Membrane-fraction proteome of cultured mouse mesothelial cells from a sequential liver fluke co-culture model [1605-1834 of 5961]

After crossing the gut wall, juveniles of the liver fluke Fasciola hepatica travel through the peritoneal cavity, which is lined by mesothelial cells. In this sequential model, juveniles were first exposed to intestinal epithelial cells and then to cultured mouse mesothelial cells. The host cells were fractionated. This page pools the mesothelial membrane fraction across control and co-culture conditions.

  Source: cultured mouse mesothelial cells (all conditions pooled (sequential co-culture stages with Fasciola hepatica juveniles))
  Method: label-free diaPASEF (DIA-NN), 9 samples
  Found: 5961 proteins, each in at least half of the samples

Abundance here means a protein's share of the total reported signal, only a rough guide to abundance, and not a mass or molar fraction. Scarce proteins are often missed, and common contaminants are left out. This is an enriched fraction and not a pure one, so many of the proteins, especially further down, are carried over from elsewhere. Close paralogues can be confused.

Aars2 (Alanine--tRNA ligase, mitochondrial): 120 ppm; Chmp6 (Charged multivesicular body protein 6): 120 ppm; Plaa (Phospholipase A-2-activating protein): 120 ppm; Pmm2 (Phosphomannomutase 2): 120 ppm; Psmd2 (26S proteasome non-ATPase regulatory subunit 2): 120 ppm; Aimp1 (Aminoacyl tRNA synthase complex-interacting multifunctional protein 1): 120 ppm; Pdap1 (28 kDa heat- and acid-stable phosphoprotein): 120 ppm; Lbr (Delta(14)-sterol reductase LBR): 120 ppm; Pfdn6 (Prefoldin subunit 6): 120 ppm; Kdsr (3-ketodihydrosphingosine reductase): 120 ppm; Rpa1 (Replication protein A 70 kDa DNA-binding subunit): 120 ppm; Hsph1 (Heat shock protein 105 kDa): 120 ppm; Usp39 (Ubiquitin carboxyl-terminal hydrolase 39): 120 ppm; Pfkl (ATP-dependent 6-phosphofructokinase, liver type): 120 ppm; Fabp4 (Fatty acid-binding protein, adipocyte): 120 ppm.
Gosr1 (Golgi SNAP receptor complex member 1): 120 ppm; Ndufc2 (NADH dehydrogenase [ubiquinone] 1 subunit C2): 120 ppm; Usp7 (Ubiquitin carboxyl-terminal hydrolase 7): 120 ppm; Ralb (Ras-related protein Ral-B): 120 ppm; Gprc5a (Retinoic acid-induced protein 3): 120 ppm; Kif15 (Kinesin-like protein KIF15): 120 ppm; Acbd5 (Acyl-CoA-binding domain-containing protein 5): 120 ppm; Ddx3x (ATP-dependent RNA helicase DDX3X): 120 ppm; Got1 (Aspartate aminotransferase, cytoplasmic): 120 ppm; Rab31 (Ras-related protein Rab-31): 120 ppm; Jpt2 (Jupiter microtubule associated homolog 2): 120 ppm; Chchd6 (MICOS complex subunit Mic25): 120 ppm; Sun2 (SUN domain-containing protein 2): 120 ppm; Opa3 (Optic atrophy 3 protein homolog): 120 ppm; Dnajc10 (DnaJ homolog subfamily C member 10): 120 ppm.
Eps15l1 (Epidermal growth factor receptor substrate 15-like 1): 120 ppm; Poglut1 (Protein O-glucosyltransferase 1): 120 ppm; Abhd6 (Monoacylglycerol lipase ABHD6): 120 ppm; Mogs (Mannosyl-oligosaccharide glucosidase): 120 ppm; Ei24 (Etoposide-induced protein 2.4): 120 ppm; Mycbp (c-Myc-binding protein): 120 ppm; Mcl1 (Induced myeloid leukemia cell differentiation protein Mcl-1 homolog): 120 ppm; Strbp (Spermatid perinuclear RNA-binding protein): 120 ppm; Seh1l (Nucleoporin SEH1): 120 ppm; Igf2bp2 (Insulin-like growth factor 2 mRNA-binding protein 2): 120 ppm; Abhd16a (Phosphatidylserine lipase ABHD16A): 120 ppm; Ppox (Protoporphyrinogen oxidase): 120 ppm; Atp6v1c1 (V-type proton ATPase subunit C 1): 120 ppm; Kct2 (Keratinocyte-associated transmembrane protein 2): 120 ppm; Ubap2l (Ubiquitin-associated protein 2-like): 120 ppm.
Hscb (Iron-sulfur cluster co-chaperone protein HscB): 120 ppm; Lama5 (Laminin subunit alpha-5): 120 ppm; Erlin1 (Erlin-1): 120 ppm; Mfge8 (Lactadherin): 120 ppm; Tomm5 (Mitochondrial import receptor subunit TOM5 homolog): 120 ppm; Selenot (Thioredoxin reductase-like selenoprotein T): 120 ppm; Prpf38b (Pre-mRNA-splicing factor 38B): 120 ppm; Ergic3 (Endoplasmic reticulum-Golgi intermediate compartment protein 3): 120 ppm; Ehd4 (EH domain-containing protein 4): 110 ppm; Dnajc19 (Mitochondrial import inner membrane translocase subunit TIM14): 110 ppm; Actbl2 (Beta-actin-like protein 2): 110 ppm; Top2a (DNA topoisomerase 2-alpha): 110 ppm; Mrpl24 (Large ribosomal subunit protein uL24m): 110 ppm, found in 8 of 9; Ecpas (Proteasome adapter and scaffold protein ECM29): 110 ppm; Psma3 (Proteasome subunit alpha type-3): 110 ppm.
Ehd1 (EH domain-containing protein 1): 110 ppm; Slc27a1 (Long-chain fatty acid transport protein 1): 110 ppm; Atxn2l (Ataxin-2-like protein): 110 ppm; Msrb2 (Methionine-R-sulfoxide reductase B2, mitochondrial): 110 ppm; Nudt2 (Bis(5'-nucleosyl)-tetraphosphatase [asymmetrical]): 110 ppm; Rheb (GTP-binding protein Rheb): 110 ppm; Vamp8 (Vesicle-associated membrane protein 8): 110 ppm; Wfs1 (Wolframin): 110 ppm; Pbxip1 (Pre-B-cell leukemia transcription factor-interacting protein 1): 110 ppm; Zc3h14 (Zinc finger CCCH domain-containing protein 14): 110 ppm; Ubtf (Nucleolar transcription factor 1): 110 ppm; Psme1 (Proteasome activator complex subunit 1): 110 ppm; Pafah1b1 (Platelet-activating factor acetylhydrolase IB subunit beta): 110 ppm; Coasy (Bifunctional coenzyme A synthase): 110 ppm; Dars2 (Aspartate--tRNA ligase, mitochondrial): 110 ppm.
Mmgt1 (ER membrane protein complex subunit 5): 110 ppm; Dctn2 (Dynactin subunit 2): 110 ppm; Elp1 (Elongator complex protein 1): 110 ppm; Atp11b (Phospholipid-transporting ATPase IF): 110 ppm; Tmem30a (Cell cycle control protein 50A): 110 ppm; Icmt (Protein-S-isoprenylcysteine O-methyltransferase): 110 ppm; Gart (Trifunctional purine biosynthetic protein adenosine-3): 110 ppm; Ldah (Lipid droplet-associated hydrolase): 110 ppm; Tor1a (Torsin-1A): 110 ppm; Lgals3bp (Galectin-3-binding protein): 110 ppm; Eif5 (Eukaryotic translation initiation factor 5): 110 ppm; Cdk9 (Cyclin-dependent kinase 9): 110 ppm; Utp25 (U3 small nucleolar RNA-associated protein 25 homolog): 110 ppm; Gna13 (Guanine nucleotide-binding protein subunit alpha-13): 110 ppm; Yes1 (Tyrosine-protein kinase Yes): 110 ppm.
Nploc4 (Nuclear protein localization protein 4 homolog): 110 ppm; Ppie (Peptidyl-prolyl cis-trans isomerase E): 110 ppm; Mrps28 (Small ribosomal subunit protein bS1m): 110 ppm; Fam91a1 (Protein FAM91A1): 110 ppm; Psmb5 (Proteasome subunit beta type-5): 110 ppm; Mrps21 (Small ribosomal subunit protein bS21m): 110 ppm; Adh5 (Alcohol dehydrogenase class-3): 110 ppm; Anp32a (Acidic leucine-rich nuclear phosphoprotein 32 family member A): 110 ppm; Ndufaf5 (Arginine-hydroxylase NDUFAF5, mitochondrial): 110 ppm; Mrpl16 (Large ribosomal subunit protein uL16m): 110 ppm; Fermt2 (Fermitin family homolog 2): 110 ppm; Dnm3 (Dynamin-3): 110 ppm; Them6 (Protein THEM6): 110 ppm; Shcbp1 (SHC SH2 domain-binding protein 1): 110 ppm; Degs1l (sphingolipid 4-desaturase): 110 ppm.
Pwp2 (Periodic tryptophan protein 2 homolog): 110 ppm; Larp4 (La-related protein 4): 110 ppm; Mia2 (Melanoma inhibitory activity protein 2): 110 ppm; Ppp1r18 (Phostensin): 110 ppm; Cers2 (Ceramide synthase 2): 110 ppm; Prdx2 (Peroxiredoxin-2): 110 ppm; Afg2a (ATPase family gene 2 protein homolog A): 110 ppm; Pin1 (Peptidyl-prolyl cis-trans isomerase NIMA-interacting 1): 110 ppm; Faah (Fatty-acid amide hydrolase 1): 110 ppm; Eif3h (Eukaryotic translation initiation factor 3 subunit H): 110 ppm; Wdr36 (WD repeat domain 36): 110 ppm; Rrp15 (RRP15-like protein): 110 ppm; Hnrnpul1 (Heterogeneous nuclear ribonucleoprotein U-like protein 1): 110 ppm; Ptges2 (Prostaglandin E synthase 2): 110 ppm; Emc10 (ER membrane protein complex subunit 10): 110 ppm.
Golt1b (Vesicle transport protein GOT1B): 110 ppm; Ufc1 (Ubiquitin-fold modifier-conjugating enzyme 1): 110 ppm; Pdk3 ([Pyruvate dehydrogenase (acetyl-transferring)] kinase isozyme 3, mitochondrial): 110 ppm; Erlec1 (Endoplasmic reticulum lectin 1): 110 ppm; Vcl (Vinculin): 110 ppm; Gstm5 (Glutathione S-transferase Mu 5): 110 ppm; Prpf3 (U4/U6 small nuclear ribonucleoprotein Prp3): 110 ppm; Mrpl34 (Large ribosomal subunit protein bL34m): 110 ppm; Utp3 (Something about silencing protein 10): 110 ppm; Tap1 (Antigen peptide transporter 1): 110 ppm; Srp9 (Signal recognition particle 9 kDa protein): 110 ppm; Ttll12 (Tubulin--tyrosine ligase-like protein 12): 110 ppm; Prkar2b (cAMP-dependent protein kinase type II-beta regulatory subunit): 110 ppm; Psmb6 (Proteasome subunit beta type-6): 110 ppm; Aprt (Adenine phosphoribosyltransferase): 110 ppm.
P3h2 (Prolyl 3-hydroxylase 2): 110 ppm; Atp6v1g1 (V-type proton ATPase subunit G 1): 110 ppm; Pdss2 (All trans-polyprenyl-diphosphate synthase PDSS2): 110 ppm; Qrsl1 (Glutamyl-tRNA(Gln) amidotransferase subunit A, mitochondrial): 110 ppm; Cul3 (Cullin-3): 110 ppm; Golph3 (Golgi phosphoprotein 3): 110 ppm; Exd2 (Exonuclease 3'-5' domain-containing protein 2): 110 ppm; Ssrp1 (FACT complex subunit SSRP1): 110 ppm; Slc7a5 (Large neutral amino acids transporter small subunit 1): 110 ppm, found in 8 of 9; Ilk (Scaffold protein ILK): 110 ppm; Synj2bp (Synaptojanin-2-binding protein): 110 ppm; Xpnpep1 (Xaa-Pro aminopeptidase 1): 110 ppm; Ddx10 (Probable ATP-dependent RNA helicase DDX10): 110 ppm; Tmed7 (Transmembrane emp24 domain-containing protein 7): 110 ppm; Slc44a1 (Choline transporter-like protein 1): 110 ppm.
Fis1 (Mitochondrial fission 1 protein): 110 ppm; Rpa3 (Replication protein A 14 kDa subunit): 110 ppm; Septin8 (Septin-8): 110 ppm; Chchd2 (Coiled-coil-helix-coiled-coil-helix domain-containing protein 2): 110 ppm; Csrp2 (Cysteine and glycine-rich protein 2): 110 ppm; Epn1 (Epsin-1): 110 ppm; Msmo1 (Methylsterol monooxygenase 1): 110 ppm, found in 7 of 9; Tmx2 (Thioredoxin-related transmembrane protein 2): 110 ppm; Psmb4 (Proteasome subunit beta type-4): 110 ppm; Mfsd10 (Major facilitator superfamily domain-containing protein 10): 110 ppm; Gabarapl2 (Gamma-aminobutyric acid receptor-associated protein-like 2): 110 ppm; Atl2 (Atlastin-2): 110 ppm; Hax1 (HCLS1-associated protein X-1): 110 ppm; Trappc3 (Trafficking protein particle complex subunit 3): 110 ppm; Phyh (Phytanoyl-CoA dioxygenase, peroxisomal): 110 ppm.
Pnpla6 (Patatin-like phospholipase domain-containing protein 6): 100 ppm; Pcid2 (PCI domain-containing protein 2): 100 ppm; Gpx4 (Phospholipid hydroperoxide glutathione peroxidase GPX4): 100 ppm; Tinagl1 (Tubulointerstitial nephritis antigen-like): 100 ppm; Pafah1b2 (Platelet-activating factor acetylhydrolase IB subunit alpha2): 100 ppm; Smarca4 (SWI/SNF-related matrix-associated actin-dependent regulator of chromatin subfamily A member 4): 100 ppm; Serpinb6 (Serpin B6): 100 ppm; Parp1 (Poly [ADP-ribose] polymerase 1): 100 ppm; Rragc (Ras-related GTP-binding protein C): 100 ppm; Tpbg (Trophoblast glycoprotein): 100 ppm; Neu1 (Sialidase-1): 100 ppm; Fip1l1 (Pre-mRNA 3'-end-processing factor FIP1): 100 ppm; Abraxas1 (BRCA1-A complex subunit Abraxas 1): 100 ppm; Hibch (3-hydroxyisobutyryl-CoA hydrolase, mitochondrial): 100 ppm; Mtpap (Poly(A) RNA polymerase, mitochondrial): 100 ppm.
Hagh (Hydroxyacylglutathione hydrolase, mitochondrial): 100 ppm; App (Amyloid-beta precursor protein): 100 ppm; Wdr46 (WD repeat-containing protein 46): 100 ppm; Scarb1 (Scavenger receptor class B member 1): 100 ppm; Cab39 (Calcium-binding protein 39): 100 ppm; Sdf4 (45 kDa calcium-binding protein): 100 ppm; Ddr2 (Discoidin domain-containing receptor 2): 100 ppm; Rpia (Ribose-5-phosphate isomerase): 100 ppm; Gnao1 (Guanine nucleotide-binding protein G(o) subunit alpha): 100 ppm; Ahcyl2/Ahcyl1 (Putative adenosylhomocysteinase 3): 100 ppm; Ppif (Peptidyl-prolyl cis-trans isomerase F, mitochondrial): 100 ppm; Eci2 (Enoyl-CoA delta isomerase 2): 100 ppm, found in 6 of 9; Ppwd1 (Peptidylprolyl isomerase domain and WD repeat-containing protein 1): 100 ppm; Tmod3 (Tropomodulin-3): 100 ppm; Arfgap1 (ADP-ribosylation factor GTPase-activating protein 1): 100 ppm.
Atp13a1 (Endoplasmic reticulum transmembrane helix translocase): 100 ppm; Mospd2 (Motile sperm domain-containing protein 2): 100 ppm; Impdh2 (Inosine-5'-monophosphate dehydrogenase 2): 100 ppm; Ggt7 (Glutathione hydrolase 7): 100 ppm; Ddx28 (Probable ATP-dependent RNA helicase DDX28): 100 ppm; Ngdn (Neuroguidin): 100 ppm; Pfkm (ATP-dependent 6-phosphofructokinase, muscle type): 100 ppm; Msh2 (DNA mismatch repair protein Msh2): 100 ppm; Sh3bgrl3 (SH3 domain-binding glutamic acid-rich-like protein 3): 100 ppm; Actg2 (Actin, gamma-enteric smooth muscle): 100 ppm, found in 7 of 9; Dctn3 (Dynactin subunit 3): 100 ppm; Nagpa (N-acetylglucosamine-1-phosphodiester alpha-N-acetylglucosaminidase): 100 ppm; Cstf1 (Cleavage stimulation factor subunit 1): 100 ppm; Thbd (Thrombomodulin): 100 ppm; Tbc1d10a (TBC1 domain family member 10A): 100 ppm.
Pi4k2a (Phosphatidylinositol 4-kinase type 2-alpha): 100 ppm; Slc1a4 (Neutral amino acid transporter A): 100 ppm; Nup188 (Nucleoporin NUP188): 100 ppm; P3h4 (Endoplasmic reticulum protein SC65): 100 ppm; Psmd1 (26S proteasome non-ATPase regulatory subunit 1): 100 ppm; Rtn4ip1 (NAD(P)H oxidoreductase RTN4IP1, mitochondrial): 100 ppm; Srsf11 (Serine and arginine-rich splicing factor 11): 100 ppm; Anxa4 (Annexin A4): 100 ppm; Naa10 (N-alpha-acetyltransferase 10): 100 ppm; Itm2c (Integral membrane protein 2C): 100 ppm; Bysl (Bystin): 100 ppm; Pdcd6 (Programmed cell death protein 6): 100 ppm; Vars2 (Valine--tRNA ligase, mitochondrial): 100 ppm; Ociad2 (OCIA domain-containing protein 2): 100 ppm; Gpam (Glycerol-3-phosphate acyltransferase 1, mitochondrial): 100 ppm.
Ddx42 (ATP-dependent RNA helicase DDX42): 100 ppm; Mrm3 (rRNA methyltransferase 3, mitochondrial): 100 ppm; Hmgcr (3-hydroxy-3-methylglutaryl-coenzyme A reductase): 100 ppm; Dennd11 (DENN domain-containing protein 11): 100 ppm; Polrmt (DNA-directed RNA polymerase, mitochondrial): 100 ppm.